**Subcellular neighborhood assignments of proteins in human NCI-H2009 lung adenocarcinoma cells (rows 1–250 of 4013)**

Untreated NCI-H2009 lung adenocarcinoma cells underwent SubCellBarCode fractionation, and the fractions were compared using isobaric-tag mass spectrometry. Proteins were then assigned to broad neighborhoods such as nucleus, cytosol or mitochondria based on how their distribution across the fractions matched known marker proteins.

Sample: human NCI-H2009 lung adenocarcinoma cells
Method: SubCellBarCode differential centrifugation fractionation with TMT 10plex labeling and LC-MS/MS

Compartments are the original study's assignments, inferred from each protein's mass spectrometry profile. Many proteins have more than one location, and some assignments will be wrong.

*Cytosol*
Symbol	Note
AACS	
AAMP	
ABRACL	
ABTB2	
ACACA	
ACACB	UniProt gives mitochondrion
ACADL	UniProt gives mitochondrion
ACBD3	UniProt gives Golgi and mitochondrion
ACBD7	
ACCS	
ACSS2	
ACTN1	
ACTR10	
ACTR1A	
ACTR1B	
ACTR2	
ADAP2	
ADAT3	
ADD1	
ADK	
ADRM1	
AFDN	UniProt gives cell junction and adherens junction
AFMID	
AGL	
AHSA1	
AK5	
AKAP13	
AKR1C3	
ALDH16A1	
ALS2CL	
AMD1	
AMMECR1	UniProt gives nucleus
ANAPC1	
ANAPC4	UniProt gives nucleus
ANKRD13A	UniProt gives cell membrane and late endosome
ANKRD13D	UniProt gives cell membrane and late endosome
ANKRD36C	
ANKRD44	
ANKRD49	UniProt gives nucleus
ANKRD50	UniProt gives endosome
ANXA8L1	
AP1S1	
AP3B1	
AP3D1	
AP3M1	
AP3S1	
AP4B1	UniProt gives Golgi
AP4E1	UniProt gives Golgi
AP4M1	UniProt gives Golgi and early endosome
AP4S1	UniProt gives Golgi
AP5B1	
AP5S1	
AP5Z1	
APBA1	
APIP	
APPL2	
ARAP2	
ARAP3	
ARCN1	
ARF4	UniProt gives Golgi and membrane
ARF6	
ARFGEF3	
ARFIP1	UniProt gives Golgi
ARFIP2	UniProt gives Golgi
ARHGAP1	
ARHGAP10	
ARHGAP32	
ARHGAP42	
ARHGAP45	
ARHGEF12	
ARHGEF16	
ARHGEF28	
ARHGEF5	
ARHGEF6	UniProt gives cell projection and lamellipodium
ARIH1	
ARIH2	
ARL2BP	
ARMCX5	
ARPC2	
ARPC3	
ARPC5	
ARPC5L	
ARRB1	
ASAP2	
ASAP3	
ASB1	
ASCC1	UniProt gives nucleus
ASCC2	UniProt gives nucleus
ATE1	
ATG14	
ATG2A	UniProt gives preautophagosomal structure membrane and lipid droplet
ATG4A	
ATG4D	
ATP6V1A	
ATP6V1B2	
ATP6V1D	
ATP6V1E1	
ATP6V1H	
ATXN10	
AURKA	
AVEN	UniProt gives endomembrane system
AVL9	UniProt gives recycling endosome and membrane
BBS2	
BBS4	
BBS9	
BCR	UniProt gives postsynaptic density and cell projection
BECN1	
BICD1	UniProt gives Golgi
BIN3	
BIRC6	
BLOC1S2	
BLOC1S4	
BNIP2	
BORA	
BRAT1	
BRK1	
BSDC1	
BTBD3	
BTF3	
BTF3L4	
C10orf76	
C12orf10	
C16orf96	
C17orf75	
C1orf109	
C20orf194	
C2orf80	
C8B	UniProt gives secreted and target cell membrane
C9orf72	
CACNB1	UniProt gives cell membrane and sarcolemma
CAD	
CALCOCO1	
CALD1	
CAMK2D	UniProt gives cell membrane and sarcolemma
CAPN15	
CAPZB	
CARD10	
CARD14	
CARMIL1	
CARMIL2	
CASKIN2	
CBFB	UniProt gives nucleus
CBLB	
CC2D1A	
CCDC22	
CCDC25	UniProt gives cell membrane and endomembrane system
CCDC43	
CCDC6	
CCDC88A	
CCDC93	UniProt gives early endosome
CCNB2	
CCT2	
CCT3	
CCT4	
CCT5	
CCT6A	
CCT7	
CCT8	
CDA	
CDC37	
CDC42BPB	
CDK14	
CDK16	
CDK6	
CDO1	
CDV3	
CENPE	
CEP104	
CEP170	
CEP170B	
CFAP36	
CHEK1	
CHMP2A	UniProt gives late endosome membrane and nucleus
CHMP4B	
CHST13	UniProt gives Golgi
CKAP5	
CLASP1	
CLASP2	
CLEC16A	UniProt gives endosome membrane and lysosome
CLIC2	
CLTB	
CLTC	
CLTCL1	
CLUAP1	UniProt gives cell projection and cilium
CLUH	
CLUL1	UniProt gives secreted
CMBL	
CMIP	
CNBP	
CNOT4	
CNTLN	
COL1A2	UniProt gives secreted and extracellular space
COMMD3	
COMMD7	
COMT	
COPB2	
COPS4	
COPS6	
COPS7A	
COPS8	
COPZ1	
CORO1A	
CORO1B	
CPLX1	
CPNE1	
CPNE7	
CRADD	
CRBN	
CROCC2	
CRYBG3	
CRYZL1	UniProt gives early endosome
CTNND2	UniProt gives nucleus and cell junction
CTTNBP2	
CUEDC2	
CUL3	
CUL4A	
CUL4B	
CUL7	
CUL9	
CYFIP1	
CYFIP2	
CYLD	
DALRD3	
DAP	
DARS	
DBNL	
DCAF11	
DCAF7	
DCAF8L2	
DCK	UniProt gives nucleus
DCP1B	
DCTN1	
DCTN2	
DCTN3	
DCTN4	
DCTN5	
DCTN6	
DCUN1D1	
DDI2	
DENND2C	
DENND3	
DENND4A	UniProt gives nucleus
DENND4C	
DENND5A	UniProt gives Golgi
DENND5B	UniProt gives membrane
DENR	
DEPDC5	
DEPDC7	
DERA	
DHX32	UniProt gives nucleus and mitochondrion

The mitochondrial group contains expected respiratory chain subunits (COX4I1, NDUFS1), import machinery (TIMM50) and carriers (SLC25A20). The nuclear group includes exon-junction, Sm-like and TFIID components.